Mus musculus Keratin, type I cytoskeletal 42 (Krt42)

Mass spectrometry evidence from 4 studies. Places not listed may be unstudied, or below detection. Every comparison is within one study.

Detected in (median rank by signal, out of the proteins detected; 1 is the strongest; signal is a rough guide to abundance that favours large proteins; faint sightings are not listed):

- tear fluid | #17 of 1100 (1 study)
- saliva | #180 of 2700 (1 study)
- cornea | #200 of 1100 (1 study)
- forepaw | #800 of 3500 (1 study)